== PA 40:5 ==

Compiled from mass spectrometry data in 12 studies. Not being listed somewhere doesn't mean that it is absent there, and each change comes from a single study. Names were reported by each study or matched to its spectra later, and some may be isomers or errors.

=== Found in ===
• sciatic nerve (Mus musculus) — 3 studies
• liver (Homo sapiens) — 1 study
• adipose stem cells (Homo sapiens) — 1 study
• retina (Mus musculus) — 1 study
• blood plasma (Mus musculus) — 1 study
• kidney (Mus musculus) — 1 study
• liver (Mus musculus) — 1 study
• dorsal root ganglion (Mus musculus) — 1 study
• entorhinal cortex (Mus musculus) — 1 study
• primary visual cortex (Mus musculus) — 1 study
• CH12 cells (Mus musculus) — 1 study
• brain (Mus musculus) — 1 study
• spinal cord (Mus musculus) — 1 study
• Neuro2A cells (Mus musculus) — 1 study
• colon (Rattus norvegicus) — 1 study
• intestinal neoplasm (Rattus norvegicus) — 1 study

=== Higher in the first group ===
• dominant-negative Twinkle (K320E) vs Cre control — in vitro LPS-activated splenic B cells from mice — 2x (n=7)

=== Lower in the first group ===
• Cre-positive (Myrf loss) vs Cre-negative, 12 weeks after tamoxifen — spinal cord of Plp1-iCKO-Myrf mice — 3.8x (n=5)